MICAL2, F-actin monooxygenase, Gallus gallus

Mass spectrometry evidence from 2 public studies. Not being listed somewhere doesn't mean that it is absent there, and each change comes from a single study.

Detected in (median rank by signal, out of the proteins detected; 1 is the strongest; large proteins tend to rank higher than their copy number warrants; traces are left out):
embryonic fibroblasts	no. 1500 of 2300 (1 study)

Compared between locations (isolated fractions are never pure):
migrasomes (collagen) vs cell body — Gallus gallus embryo cells — 1.6x lower (n=3)
migrasomes (trypsin) vs cell body — Gallus gallus embryo cells — 2x lower (n=2)